Title: BIN2 (Bridging integrator 2) in Sus scrofa

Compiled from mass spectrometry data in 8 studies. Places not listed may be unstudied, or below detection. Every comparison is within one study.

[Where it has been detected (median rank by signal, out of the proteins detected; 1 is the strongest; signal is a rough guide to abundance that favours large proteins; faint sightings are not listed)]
- airway leukocytes — rank 800 of 2400 (1 study)
- blood plasma — rank 600 of 1000 (1 study)
- peripheral blood mononuclear cells — rank 1200 of 2800 (1 study)
- lung — rank 1800 of 6100 (1 study)
- lung — rank 1800 of 4600 (1 study)
- jejunum — rank 1600 of 3500 (1 study)
- ileum — rank 1600 of 3300 (1 study)
- distal colon — rank 1700 of 3200 (1 study)
- proximal colon — rank 1900 of 3500 (1 study)
- cecum — rank 2200 of 3500 (1 study)
- lung lower lobe — rank 2200 of 3200 (1 study)
- pancreas — rank 4400 of 6900 (1 study)